Title: PPP2R2A, Serine/threonine-protein phosphatase 2A 55 kDa regulatory subunit B alpha isoform in Oryctolagus cuniculus [P63150]

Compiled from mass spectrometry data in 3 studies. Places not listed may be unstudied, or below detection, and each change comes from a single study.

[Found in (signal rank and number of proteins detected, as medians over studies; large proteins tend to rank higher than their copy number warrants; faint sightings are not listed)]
- heart left ventricle  #870 of 4300 (1 study)
- adipose-derived mesenchymal stem cells  #1100 of 1800 (1 study)

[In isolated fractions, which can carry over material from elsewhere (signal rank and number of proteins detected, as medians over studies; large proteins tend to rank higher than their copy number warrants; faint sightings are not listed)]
- brain, extracellular vesicles  #480 of 1600 (1 study)